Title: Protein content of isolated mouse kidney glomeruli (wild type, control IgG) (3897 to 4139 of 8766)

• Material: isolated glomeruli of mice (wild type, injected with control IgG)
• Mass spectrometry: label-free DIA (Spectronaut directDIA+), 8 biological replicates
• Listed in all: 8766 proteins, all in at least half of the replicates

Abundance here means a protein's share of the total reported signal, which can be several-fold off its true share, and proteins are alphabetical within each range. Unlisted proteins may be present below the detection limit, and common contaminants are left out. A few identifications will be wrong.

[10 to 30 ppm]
{"Gene": "2700097O09Rik", "Protein": "RIKEN cDNA 2700097O09 gene"}
{"Gene": "Aamdc", "Protein": "Mth938 domain-containing protein"}
{"Gene": "Abhd12", "Protein": "Lysophosphatidylserine lipase ABHD12"}
{"Gene": "Acvr1", "Protein": "Activin receptor type-1"}
{"Gene": "Acyp2", "Protein": "Acylphosphatase-2"}
{"Gene": "Afap1l1", "Protein": "Actin filament-associated protein 1-like 1"}
{"Gene": "Agl", "Protein": "Glycogen debranching enzyme"}
{"Gene": "Anapc2", "Protein": "Anaphase-promoting complex subunit 2"}
{"Gene": "Ankle2", "Protein": "Ankyrin repeat and LEM domain-containing protein 2"}
{"Gene": "Ap3s1", "Protein": "AP-3 complex subunit sigma-1"}
{"Gene": "Aph1a", "Protein": "Gamma-secretase subunit APH-1A"}
{"Gene": "Arsb", "Protein": "Arylsulfatase B"}
{"Gene": "Atg12", "Protein": "Ubiquitin-like protein ATG12"}
{"Gene": "Atg5", "Protein": "Autophagy protein 5"}
{"Gene": "Atp2c1", "Protein": "Calcium-transporting ATPase type 2C member 1"}
{"Gene": "Atp6ap2", "Protein": "Renin receptor"}
{"Gene": "Bad", "Protein": "Bcl2-associated agonist of cell death"}
{"Gene": "Bnip1", "Protein": "Vesicle transport protein SEC20"}
{"Gene": "Brd3", "Protein": "Bromodomain-containing protein 3"}
{"Gene": "Bzw2", "Protein": "eIF5-mimic protein 1"}
{"Gene": "C1qa", "Protein": "Complement C1q subcomponent subunit A"}
{"Gene": "C1ra", "Protein": "Complement C1r-A subcomponent"}
{"Gene": "C9", "Protein": "Complement component C9"}
{"Gene": "Ca12", "Protein": "Carbonic anhydrase 12"}
{"Gene": "Ca3", "Protein": "Carbonic anhydrase 3"}
{"Gene": "Casp8", "Protein": "Caspase-8"}
{"Gene": "Ccdc136", "Protein": "Coiled-coil domain-containing protein 136"}
{"Gene": "Cep112", "Protein": "Centrosomal protein of 112 kDa"}
{"Gene": "Ces1c", "Protein": "Carboxylesterase 1C"}
{"Gene": "Clcn4", "Protein": "H(+)/Cl(-) exchange transporter 4"}
{"Gene": "Clec1a", "Protein": "C-type lectin domain family 1 member A"}
{"Gene": "Clns1a", "Protein": "Methylosome subunit pICln"}
{"Gene": "Cnnm3", "Protein": "Metal transporter CNNM3"}
{"Gene": "Cnot10", "Protein": "CCR4-NOT transcription complex subunit 10"}
{"Gene": "Crocc", "Protein": "Rootletin"}
{"Gene": "Ctdspl", "Protein": "CTD small phosphatase-like protein"}
{"Gene": "Cuedc1", "Protein": "CUE domain-containing protein 1"}
{"Gene": "Cwc15", "Protein": "Spliceosome-associated protein CWC15 homolog"}
{"Gene": "Cyp2d26", "Protein": "Cytochrome P450 2D26"}
{"Gene": "Cyp51a1", "Protein": "Lanosterol 14-alpha demethylase"}
{"Gene": "D17h6s53e", "Protein": "Uncharacterized protein C6orf47 homolog"}
{"Gene": "Ddx3y", "Protein": "ATP-dependent RNA helicase DDX3Y"}
{"Gene": "Decr2", "Protein": "Peroxisomal 2,4-dienoyl-CoA reductase [(3E)-enoyl-CoA-producing]"}
{"Gene": "Dennd5a", "Protein": "DENN domain-containing protein 5A"}
{"Gene": "Dhx36", "Protein": "ATP-dependent DNA/RNA helicase DHX36"}
{"Gene": "Dmgdh", "Protein": "Dimethylglycine dehydrogenase, mitochondrial"}
{"Gene": "Dmxl1", "Protein": "DmX-like protein 1"}
{"Gene": "Dnttip2", "Protein": "Deoxynucleotidyltransferase terminal-interacting protein 2"}
{"Gene": "Dpp9", "Protein": "Dipeptidyl peptidase 9"}
{"Gene": "Dtd2", "Protein": "D-aminoacyl-tRNA deacylase 2"}
{"Gene": "Dync1i1", "Protein": "Cytoplasmic dynein 1 intermediate chain 1"}
{"Gene": "Edc3", "Protein": "Enhancer of mRNA-decapping protein 3"}
{"Gene": "Edem3", "Protein": "ER degradation-enhancing alpha-mannosidase-like protein 3"}
{"Gene": "Edrf1", "Protein": "Erythroid differentiation-related factor 1"}
{"Gene": "Ei24", "Protein": "Etoposide-induced protein 2.4"}
{"Gene": "Eif2b4", "Protein": "Translation initiation factor eIF2B subunit delta"}
{"Gene": "Elp2", "Protein": "Elongator complex protein 2"}
{"Gene": "Epm2aip1", "Protein": "EPM2A-interacting protein 1"}
{"Gene": "Erbb4", "Protein": "Receptor tyrosine-protein kinase erbB-4"}
{"Gene": "Eri3", "Protein": "ERI1 exoribonuclease 3"}
{"Gene": "Ets1", "Protein": "Protein C-ets-1"}
{"Gene": "Exoc6", "Protein": "Exocyst complex component 6"}
{"Gene": "F13a1", "Protein": "Coagulation factor XIII A chain"}
{"Gene": "F2", "Protein": "Prothrombin"}
{"Gene": "Fes", "Protein": "Tyrosine-protein kinase Fes/Fps"}
{"Gene": "Ftsj3", "Protein": "pre-rRNA 2'-O-ribose RNA methyltransferase FTSJ3"}
{"Gene": "Fzd7", "Protein": "Frizzled-7"}
{"Gene": "Gata3", "Protein": "Trans-acting T-cell-specific transcription factor GATA-3"}
{"Gene": "Gbp6", "Protein": "Guanylate-binding protein 6"}
{"Gene": "Gfpt1", "Protein": "Glutamine--fructose-6-phosphate aminotransferase [isomerizing] 1"}
{"Gene": "Glyctk", "Protein": "Glycerate kinase"}
{"Gene": "Gmeb2", "Protein": "Glucocorticoid modulatory element-binding protein 2"}
{"Gene": "Gnpda2", "Protein": "Glucosamine-6-phosphate deaminase 2"}
{"Gene": "Gpc4", "Protein": "Glypican-4"}
{"Gene": "H2-Ab1", "Protein": "H-2 class II histocompatibility antigen, A-D beta chain"}
{"Gene": "Hdac5", "Protein": "Histone deacetylase 5"}
{"Gene": "Hdac7", "Protein": "Histone deacetylase 7"}
{"Gene": "Helz2", "Protein": "3'-5' exoribonuclease HELZ2"}
{"Gene": "Hint3", "Protein": "Adenosine 5'-monophosphoramidase HINT3"}
{"Gene": "Hmg20a", "Protein": "High mobility group protein 20A"}
{"Gene": "Hook1", "Protein": "Protein Hook homolog 1"}
{"Gene": "Hpf1", "Protein": "Histone PARylation factor 1"}
{"Gene": "Ighg/Ighg2a", "Protein": "Ig gamma-2A chain C region, A allele"}
{"Gene": "Ints11", "Protein": "Integrator complex subunit 11"}
{"Gene": "IntS13", "Protein": "Integrator complex subunit 13"}
{"Gene": "Ipo4", "Protein": "Importin-4"}
{"Gene": "Isca2", "Protein": "Iron-sulfur cluster assembly 2 homolog, mitochondrial"}
{"Gene": "Itgb2", "Protein": "Integrin beta-2"}
{"Gene": "Keap1", "Protein": "Kelch-like ECH-associated protein 1"}
{"Gene": "Leo1", "Protein": "RNA polymerase-associated protein LEO1"}
{"Gene": "Lmf2", "Protein": "Lipase maturation factor 2"}
{"Gene": "Man2c1", "Protein": "Alpha-mannosidase 2C1"}
{"Gene": "Manba", "Protein": "Beta-mannosidase"}
{"Gene": "Map2k3", "Protein": "Dual specificity mitogen-activated protein kinase kinase 3"}
{"Gene": "Map3k3", "Protein": "Mitogen-activated protein kinase kinase kinase 3"}
{"Gene": "Marveld2", "Protein": "MARVEL domain-containing protein 2"}
{"Gene": "Mavs", "Protein": "Mitochondrial antiviral-signaling protein"}
{"Gene": "Mettl16", "Protein": "RNA N(6)-adenosine-methyltransferase METTL16"}
{"Gene": "Mgat2", "Protein": "Alpha-1,6-mannosyl-glycoprotein 2-beta-N-acetylglucosaminyltransferase"}
{"Gene": "Micu1", "Protein": "Calcium uptake protein 1, mitochondrial"}
{"Gene": "Mpo", "Protein": "Myeloperoxidase"}
{"Gene": "Mras", "Protein": "Ras-related protein M-Ras"}
{"Gene": "Mrpl15", "Protein": "Large ribosomal subunit protein uL15m"}
{"Gene": "Mrpl17", "Protein": "Large ribosomal subunit protein bL17m"}
{"Gene": "Mrpl19", "Protein": "Large ribosomal subunit protein bL19m"}
{"Gene": "Mrpl2", "Protein": "Large ribosomal subunit protein uL2m"}
{"Gene": "Mrpl37", "Protein": "Large ribosomal subunit protein mL37"}
{"Gene": "Mrpl58", "Protein": "Large ribosomal subunit protein mL62"}
{"Gene": "Mrps22", "Protein": "Small ribosomal subunit protein mS22"}
{"Gene": "Mrps24", "Protein": "Small ribosomal subunit protein uS3m"}
{"Gene": "Mrps26", "Protein": "Small ribosomal subunit protein mS26"}
{"Gene": "Mrps30", "Protein": "Large ribosomal subunit protein mL65"}
{"Gene": "Mthfsl", "Protein": "5-formyltetrahydrofolate cyclo-ligase"}
{"Gene": "Mvk", "Protein": "Mevalonate kinase"}
{"Gene": "Mxra7", "Protein": "Matrix-remodeling-associated protein 7"}
{"Gene": "Myd88", "Protein": "Myeloid differentiation primary response protein MyD88"}
{"Gene": "Nacc1", "Protein": "Nucleus accumbens-associated protein 1"}
{"Gene": "Nat8f3", "Protein": "N-acetyltransferase family 8 member 3"}
{"Gene": "Nelfa", "Protein": "Negative elongation factor A"}
{"Gene": "Nelfcd", "Protein": "Negative elongation factor D"}
{"Gene": "Nin", "Protein": "Ninein"}
{"Gene": "Nip7", "Protein": "60S ribosome subunit biogenesis protein NIP7 homolog"}
{"Gene": "Nipal3", "Protein": "NIPA-like protein 3"}
{"Gene": "Nop16", "Protein": "Nucleolar protein 16"}
{"Gene": "Nova2", "Protein": "RNA-binding protein Nova-2"}
{"Gene": "Nsa2", "Protein": "Ribosome biogenesis protein NSA2 homolog"}
{"Gene": "Nudt2", "Protein": "Bis(5'-nucleosyl)-tetraphosphatase [asymmetrical]"}
{"Gene": "Nudt9", "Protein": "ADP-ribose pyrophosphatase, mitochondrial"}
{"Gene": "Nup62", "Protein": "Nuclear pore glycoprotein p62"}
{"Gene": "Osmr", "Protein": "Oncostatin-M-specific receptor subunit beta"}
{"Gene": "P01636", "Protein": "Ig kappa chain V-V region MOPC 149"}
{"Gene": "Pag1", "Protein": "Phosphoprotein associated with glycosphingolipid-enriched microdomains 1"}
{"Gene": "Papss2", "Protein": "Bifunctional 3'-phosphoadenosine 5'-phosphosulfate synthase 2"}
{"Gene": "Pard3", "Protein": "Partitioning defective 3 homolog"}
{"Gene": "Pbx1", "Protein": "Pre-B-cell leukemia transcription factor 1"}
{"Gene": "Pcbp3", "Protein": "Poly(rC)-binding protein 3"}
{"Gene": "Pde5a", "Protein": "cGMP-specific 3',5'-cyclic phosphodiesterase"}
{"Gene": "Pdpk1", "Protein": "3-phosphoinositide-dependent protein kinase 1"}
{"Gene": "Pelo", "Protein": "Protein pelota homolog"}
{"Gene": "Pes1", "Protein": "Pescadillo homolog"}
{"Gene": "Pex14", "Protein": "Peroxisomal membrane protein PEX14"}
{"Gene": "Pgghg", "Protein": "Protein-glucosylgalactosylhydroxylysine glucosidase"}
{"Gene": "Phf14", "Protein": "PHD finger protein 14"}
{"Gene": "Phip", "Protein": "PH-interacting protein"}
{"Gene": "Pithd1", "Protein": "PITH domain-containing protein 1"}
{"Gene": "Pitpnm1", "Protein": "Membrane-associated phosphatidylinositol transfer protein 1"}
{"Gene": "Pkd2", "Protein": "Polycystin-2"}
{"Gene": "Plekhg5", "Protein": "Pleckstrin homology domain-containing family G member 5"}
{"Gene": "Polr1c", "Protein": "DNA-directed RNA polymerases I and III subunit RPAC1"}
{"Gene": "Polr2h", "Protein": "DNA-directed RNA polymerases I, II, and III subunit RPABC3"}
{"Gene": "Polr3a", "Protein": "DNA-directed RNA polymerase subunit"}
{"Gene": "Ppp1r10", "Protein": "Serine/threonine-protein phosphatase 1 regulatory subunit 10"}
{"Gene": "Ppp1r12b", "Protein": "Protein phosphatase 1 regulatory subunit 12B"}
{"Gene": "Ppp4c", "Protein": "Serine/threonine-protein phosphatase 4 catalytic subunit"}
{"Gene": "Prpsap1", "Protein": "Phosphoribosyl pyrophosphate synthase-associated protein 1"}
{"Gene": "Prpsap2", "Protein": "Phosphoribosyl pyrophosphate synthase-associated protein 2"}
{"Gene": "Psd3", "Protein": "PH and SEC7 domain-containing protein 3"}
{"Gene": "Ptdss2", "Protein": "Phosphatidylserine synthase 2"}
{"Gene": "Ptgis", "Protein": "Prostacyclin synthase"}
{"Gene": "Pxdn", "Protein": "Peroxidasin homolog"}
{"Gene": "Pym1", "Protein": "Partner of Y14 and mago"}
{"Gene": "Rab31", "Protein": "Ras-related protein Rab-31"}
{"Gene": "Rabep2", "Protein": "Rab GTPase-binding effector protein 2"}
{"Gene": "Rabggtb", "Protein": "Geranylgeranyl transferase type-2 subunit beta"}
{"Gene": "Ranbp10", "Protein": "Ran-binding protein 10"}
{"Gene": "Rapgef2", "Protein": "Rap guanine nucleotide exchange factor 2"}
{"Gene": "Rbbp7", "Protein": "Histone-binding protein RBBP7"}
{"Gene": "Rbm17", "Protein": "Splicing factor 45"}
{"Gene": "Rbm42", "Protein": "RNA-binding protein 42"}
{"Gene": "Rbm4b", "Protein": "RNA-binding protein 4B"}
{"Gene": "Rfc3", "Protein": "Replication factor C subunit 3"}
{"Gene": "Rfc4", "Protein": "Replication factor C subunit 4"}
{"Gene": "Rfc5", "Protein": "Replication factor C subunit 5"}
{"Gene": "Rilpl1", "Protein": "RILP-like protein 1"}
{"Gene": "Rmnd1", "Protein": "Required for meiotic nuclear division protein 1 homolog"}
{"Gene": "Rnf126", "Protein": "E3 ubiquitin-protein ligase RNF126"}
{"Gene": "S100a9", "Protein": "Protein S100-A9"}
{"Gene": "Scaf11", "Protein": "SR-related CTD-associated factor 11"}
{"Gene": "Sdhd", "Protein": "Succinate dehydrogenase [ubiquinone] cytochrome b small subunit, mitochondrial"}
{"Gene": "Sec24a", "Protein": "Protein transport protein Sec24A"}
{"Gene": "Selenof", "Protein": "Selenoprotein F"}
{"Gene": "Selenon", "Protein": "Selenoprotein N"}
{"Gene": "Serhl", "Protein": "Serine hydrolase-like protein"}
{"Gene": "Serpina1b", "Protein": "Alpha-1-antitrypsin 1-2"}
{"Gene": "Sfxn5", "Protein": "Sideroflexin-5"}
{"Gene": "Sh3bp2", "Protein": "SH3 domain-binding protein 2"}
{"Gene": "Shc1", "Protein": "SHC-transforming protein 1"}
{"Gene": "She", "Protein": "SH2 domain-containing adapter protein E"}
{"Gene": "Sigirr", "Protein": "Single Ig IL-1-related receptor"}
{"Gene": "Slc34a1", "Protein": "Sodium-dependent phosphate transport protein 2A"}
{"Gene": "Sltm", "Protein": "SAFB-like transcription modulator"}
{"Gene": "Snrk", "Protein": "SNF-related serine/threonine-protein kinase"}
{"Gene": "Spast", "Protein": "Spastin"}
{"Gene": "Spp2", "Protein": "Secreted phosphoprotein 24"}
{"Gene": "Stam", "Protein": "Signal transducing adapter molecule 1"}
{"Gene": "Stard8", "Protein": "StAR-related lipid transfer protein 8"}
{"Gene": "Stoml2", "Protein": "Stomatin-like protein 2, mitochondrial"}
{"Gene": "Ston2", "Protein": "Stonin-2"}
{"Gene": "Surf1", "Protein": "Surfeit locus protein 1"}
{"Gene": "Taf5", "Protein": "Transcription initiation factor TFIID subunit 5"}
{"Gene": "Taf9", "Protein": "Transcription initiation factor TFIID subunit 9"}
{"Gene": "Taok3", "Protein": "Serine/threonine-protein kinase TAO3"}
{"Gene": "Tapbpl", "Protein": "Tapasin-related protein"}
{"Gene": "Tead3", "Protein": "Transcriptional enhancer factor TEF-5"}
{"Gene": "Tgfb3", "Protein": "Transforming growth factor beta-3 proprotein"}
{"Gene": "Tgfbrap1", "Protein": "Transforming growth factor-beta receptor-associated protein 1"}
{"Gene": "Them4", "Protein": "Acyl-coenzyme A thioesterase THEM4"}
{"Gene": "Thg1l", "Protein": "Probable tRNA(His) guanylyltransferase"}
{"Gene": "Tmem126a", "Protein": "Transmembrane protein 126A"}
{"Gene": "Tmem165", "Protein": "Putative divalent cation/proton antiporter TMEM165"}
{"Gene": "Tmem205", "Protein": "Transmembrane protein 205"}
{"Gene": "Tmem63a", "Protein": "Mechanosensitive cation channel TMEM63A"}
{"Gene": "Tmem9b", "Protein": "Transmembrane protein 9B"}
{"Gene": "Tnfaip2", "Protein": "Tumor necrosis factor alpha-induced protein 2"}
{"Gene": "Top3b", "Protein": "DNA topoisomerase 3-beta-1"}
{"Gene": "Tor1aip2", "Protein": "Torsin-1A-interacting protein 2"}
{"Gene": "Tppp3", "Protein": "Tubulin polymerization-promoting protein family member 3"}
{"Gene": "Tram1", "Protein": "Translocating chain-associated membrane protein 1"}
{"Gene": "Triap1", "Protein": "TP53-regulated inhibitor of apoptosis 1"}
{"Gene": "Trip11", "Protein": "Thyroid hormone receptor interactor 11"}
{"Gene": "Trip4", "Protein": "Activating signal cointegrator 1"}
{"Gene": "Ube2g2", "Protein": "Ubiquitin-conjugating enzyme E2 G2"}
{"Gene": "Ube2h", "Protein": "Ubiquitin-conjugating enzyme E2 H"}
{"Gene": "Ube2q1", "Protein": "Ubiquitin-conjugating enzyme E2 Q1"}
{"Gene": "Uchl1", "Protein": "Ubiquitin carboxyl-terminal hydrolase isozyme L1"}
{"Gene": "Uck1", "Protein": "Uridine-cytidine kinase 1"}
{"Gene": "Ushbp1", "Protein": "Harmonin-binding protein USHBP1"}
{"Gene": "Usp6nl", "Protein": "USP6 N-terminal-like protein"}
{"Gene": "Vps50", "Protein": "Syndetin"}
{"Gene": "Vps9d1", "Protein": "VPS9 domain-containing protein 1"}
{"Gene": "Wapl", "Protein": "Wings apart-like protein homolog"}
{"Gene": "Wdr12", "Protein": "Ribosome biogenesis protein WDR12"}
{"Gene": "Wdr26", "Protein": "WD repeat-containing protein 26"}
{"Gene": "Wdr91", "Protein": "WD repeat-containing protein 91"}
{"Gene": "Wfikkn2", "Protein": "WAP, Kazal, immunoglobulin, Kunitz and NTR domain-containing protein 2"}
{"Gene": "Xab2", "Protein": "Pre-mRNA-splicing factor SYF1"}
{"Gene": "Xpnpep3", "Protein": "Xaa-Pro aminopeptidase 3"}
{"Gene": "Zbtb20", "Protein": "Zinc finger and BTB domain-containing protein 20"}
{"Gene": "Zc3hav1", "Protein": "Zinc finger CCCH-type antiviral protein 1"}
{"Gene": "Zdhhc13", "Protein": "Palmitoyltransferase ZDHHC13"}
{"Gene": "Zdhhc17", "Protein": "Palmitoyltransferase ZDHHC17"}
{"Gene": "Zdhhc20", "Protein": "Palmitoyltransferase ZDHHC20"}
{"Gene": "Znf655", "Protein": "Zinc finger protein 655"}